Protein composition of mouse blood serum from an exercise and ageing study [1-126 of 252]

Blood serum was collected from mice of different ages that either had access to a running wheel for voluntary exercise or stayed sedentary. The study asks how exercise affects urinary voiding and frailty, which are linked to benign prostatic hyperplasia and lower urinary tract symptoms. Here all animals are pooled to describe the serum proteome as a whole, and serum was digested without depleting abundant proteins.

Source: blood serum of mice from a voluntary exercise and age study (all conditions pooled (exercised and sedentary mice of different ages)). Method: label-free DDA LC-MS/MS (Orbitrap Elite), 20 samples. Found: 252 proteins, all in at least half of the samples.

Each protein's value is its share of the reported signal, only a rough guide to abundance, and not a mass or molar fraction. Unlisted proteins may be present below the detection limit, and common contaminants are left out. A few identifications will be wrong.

| Gene | Protein | Amount (%) | Found in |
| --- | --- | --- | --- |
| Alb | Albumin | 56 | 20/20 |
| Apoa1 | Apolipoprotein A-I | 6.2 | 20/20 |
| Tf | Serotransferrin | 6.1 | 20/20 |
| Pzp | Pregnancy zone protein | 5.9 | 20/20 |
| Hpx | Hemopexin | 3.1 | 20/20 |
| Mug1 | Murinoglobulin-1 | 2.3 | 20/20 |
| Ighm | Immunoglobulin heavy constant mu | 1.5 | 20/20 |
| Serpina3k | Serine protease inhibitor A3K | 1.5 | 20/20 |
| C3 | Complement C3 | 1.4 | 20/20 |
| Serpina1e | Alpha-1-antitrypsin 1-5 | 1.4 | 20/20 |
| Kng1 | Kininogen-1 | 0.86 | 20/20 |
| Ahsg | Alpha-2-HS-glycoprotein | 0.81 | 20/20 |
| Apoa4 | Apolipoprotein A-IV | 0.71 | 20/20 |
| Gc | Vitamin D-binding protein | 0.7 | 20/20 |
| Serpina1b | Alpha-1-antitrypsin 1-2 | 0.69 | 20/20 |
| Hba | Hemoglobin subunit alpha | 0.66 | 20/20 |
| Ces1c | Carboxylesterase 1C | 0.61 | 20/20 |
| Hbb-b1 | Hemoglobin subunit beta-1 | 0.5 | 20/20 |
| Cp | Ceruloplasmin | 0.5 | 20/20 |
| Apoa2 | Apolipoprotein A-II | 0.5 | 20/20 |
| Igkc | Immunoglobulin kappa constant | 0.38 | 20/20 |
| Plg | Plasminogen | 0.36 | 20/20 |
| Cfh | Complement factor H | 0.3 | 20/20 |
| Serpina1a | Alpha-1-antitrypsin 1-1 | 0.28 | 20/20 |
| Serpina3n | Serine protease inhibitor A3N | 0.26 | 20/20 |
| Gsn | Gelsolin | 0.25 | 20/20 |
| Itih4 | Inter alpha-trypsin inhibitor, heavy chain 4 | 0.24 | 20/20 |
| Apoe | Apolipoprotein E | 0.23 | 20/20 |
| Clu | Clusterin | 0.23 | 20/20 |
| F2 | Prothrombin | 0.21 | 20/20 |
| Serpinc1 | Antithrombin-III | 0.2 | 20/20 |
| Apoh | Beta-2-glycoprotein 1 | 0.2 | 20/20 |
| Serpina1d | Alpha-1-antitrypsin 1-4 | 0.12 | 20/20 |
| C5 | Complement C5 | 0.12 | 20/20 |
| Ces1d | Carboxylesterase 1D | 0.12 | 20/20 |
| Itih2 | Inter-alpha-trypsin inhibitor heavy chain H2 | 0.12 | 20/20 |
| Mbl2 | Mannose-binding protein C | 0.12 | 20/20 |
| A2m | Alpha-2-macroglobulin-P | 0.12 | 20/20 |
| Cfb | Complement factor B | 0.11 | 20/20 |
| C4b | Complement C4-B | 0.11 | 20/20 |
| Serpinf2 | Alpha-2-antiplasmin | 0.11 | 20/20 |
| Vtn | Vitronectin | 0.095 | 20/20 |
| Ighg2b | Immunoglobulin heavy constant gamma 2B | 0.095 | 20/20 |
| Orm1 | Alpha-1-acid glycoprotein 1 | 0.095 | 20/20 |
| Thbs1 | Thrombospondin-1 | 0.091 | 20/20 |
| Inhca | Inhibitor of carbonic anhydrase | 0.088 | 20/20 |
| Cd5l | CD5 antigen-like | 0.085 | 20/20 |
| Cfi | Complement factor I | 0.08 | 20/20 |
| Hrg | Histidine-rich glycoprotein | 0.078 | 20/20 |
| Afm | Afamin | 0.073 | 20/20 |
| Apoc1 | Apolipoprotein C-I | 0.072 | 20/20 |
| Cplane1 | Ciliogenesis and planar polarity effector 1 | 0.068 | 20/20 |
| Itih1 | Inter-alpha-trypsin inhibitor heavy chain H1 | 0.067 | 20/20 |
| Egfr | Epidermal growth factor receptor | 0.065 | 20/20 |
| Ambp | Protein AMBP | 0.064 | 20/20 |
| Itih3 | Inter-alpha-trypsin inhibitor heavy chain H3 | 0.063 | 20/20 |
| Ighg1 | Ig gamma-1 chain C region, membrane-bound form | 0.063 | 20/20 |
| Klkb1 | Plasma kallikrein | 0.059 | 20/20 |
| Serping1 | Plasma protease C1 inhibitor | 0.057 | 20/20 |
| B2m | Beta-2-microglobulin | 0.054 | 20/20 |
| Fetub | Fetuin-B | 0.052 | 20/20 |
| Cpn2 | Carboxypeptidase N subunit 2 | 0.052 | 20/20 |
| Gpld1 | Phosphatidylinositol-glycan-specific phospholipase D | 0.052 | 20/20 |
| P06330 | Ig heavy chain V region AC38 205.12 | 0.048 | 20/20 |
| Pon1 | Serum paraoxonase/arylesterase 1 | 0.047 | 20/20 |
| Hp | Haptoglobin | 0.044 | 20/20 |
| Apob | Apolipoprotein B-100 | 0.042 | 20/20 |
| P01757 | Ig heavy chain V region J558 | 0.04 | 19/20 |
| Apoc3 | Apolipoprotein C-III | 0.04 | 20/20 |
| C8a | Complement component C8 alpha chain | 0.039 | 20/20 |
| P01864 | Ig gamma-2A chain C region secreted form | 0.039 | 20/20 |
| Retnlg | Resistin-like gamma | 0.038 | 20/20 |
| Actb | Actin, cytoplasmic 1 | 0.038 | 20/20 |
| C8g | Complement component C8 gamma chain | 0.035 | 20/20 |
| C8b | Complement component C8 beta chain | 0.035 | 20/20 |
| Aldob | Fructose-bisphosphate aldolase B | 0.035 | 20/20 |
| Fn1 | Fibronectin | 0.034 | 20/20 |
| Jchain | Immunoglobulin J chain | 0.033 | 20/20 |
| F10 | Coagulation factor X | 0.032 | 20/20 |
| Gpx3 | Glutathione peroxidase 3 | 0.032 | 20/20 |
| H2-Q10 | H-2 class I histocompatibility antigen, Q10 alpha chain | 0.032 | 20/20 |
| C9 | Complement component C9 | 0.032 | 20/20 |
| Cfp | Properdin | 0.028 | 20/20 |
| Azgp1 | Zinc-alpha-2-glycoprotein | 0.027 | 20/20 |
| Ca2 | Carbonic anhydrase 2 | 0.027 | 20/20 |
| Bhmt | Betaine--homocysteine S-methyltransferase 1 | 0.026 | 19/20 |
| Apod | Apolipoprotein D | 0.025 | 20/20 |
| Pf4 | Platelet factor 4 | 0.024 | 19/20 |
| Serpina6 | Corticosteroid-binding globulin | 0.024 | 20/20 |
| C4bpa | C4b-binding protein | 0.024 | 20/20 |
| Serpind1 | Heparin cofactor 2 | 0.023 | 20/20 |
| Ighg | Ig gamma-2A chain C region, A allele | 0.023 | 20/20 |
| Serpina3m | Serine protease inhibitor A3M | 0.022 | 20/20 |
| P03987 | Ig gamma-3 chain C region | 0.022 | 20/20 |
| Cfd | Complement factor D | 0.021 | 20/20 |
| P01878 | Ig alpha chain C region | 0.02 | 20/20 |
| Eef1a1 | Elongation factor 1-alpha 1 | 0.019 | 20/20 |
| Apcs | Serum amyloid P-component | 0.017 | 20/20 |
| Il1rap | Interleukin-1 receptor accessory protein | 0.016 | 20/20 |
| Apom | Apolipoprotein M | 0.016 | 20/20 |
| C1s1 | Complement C1s-1 subcomponent | 0.015 | 20/20 |
| Amy2a5 | Pancreatic alpha-amylase 2a5 | 0.015 | 20/20 |
| F12 | Coagulation factor XII | 0.014 | 20/20 |
| Lifr | Leukemia inhibitory factor receptor | 0.014 | 20/20 |
| Serpina10 | Protein Z-dependent protease inhibitor | 0.014 | 20/20 |
| Eno1 | Alpha-enolase | 0.014 | 20/20 |
| Sod1 | Superoxide dismutase [Cu-Zn] | 0.013 | 19/20 |
| Rbp4 | Retinol-binding protein 4 | 0.013 | 20/20 |
| Dnm3 | Dynamin-3 | 0.012 | 20/20 |
| Gstm1 | Glutathione S-transferase Mu 1 | 0.012 | 20/20 |
| Lrrc45 | Leucine-rich repeat-containing protein 45 | 0.012 | 20/20 |
| P01654 | Ig kappa chain V-III region PC 2880/PC 1229 | 0.011 | 18/20 |
| P01656 | Ig kappa chain V-III region MOPC 70 | 0.011 | 18/20 |
| Agt | Angiotensinogen | 0.011 | 20/20 |
| Cpa1 | Carboxypeptidase A1 | 0.011 | 17/20 |
| Cpn1 | Carboxypeptidase N catalytic chain | 0.01 | 20/20 |
| Orm2 | Alpha-1-acid glycoprotein 2 | 0.01 | 20/20 |
| P01631 | Ig kappa chain V-II region 26-10 | 0.0097 | 20/20 |
| Igkv6-17 | Immunoglobulin kappa chain variable 6-17 | 0.0093 | 20/20 |
| Lum | Lumican | 0.0089 | 20/20 |
| P01655 | Ig kappa chain V-III region PC 7132 | 0.0088 | 18/20 |
| Habp2 | Factor VII-activating protease | 0.0088 | 20/20 |
| Adar | Double-stranded RNA-specific adenosine deaminase | 0.0084 | 20/20 |
| Dbi | Acyl-CoA-binding protein | 0.0084 | 17/20 |
| C1qc | Complement C1q subcomponent subunit C | 0.0082 | 19/20 |
| Pglyrp2 | N-acetylmuramoyl-L-alanine amidase | 0.0081 | 20/20 |

Albumin dominates, followed by apolipoprotein A-I, transferrin and pregnancy zone protein, a murine alpha-macroglobulin-family protease inhibitor that circulates at high levels in mice. Much of the rest comes from liver-made plasma families such as the serpins, complement components, coagulation factors and carboxylesterases. Hemoglobin chains and peroxiredoxin-2 point to some red cell lysis during serum preparation.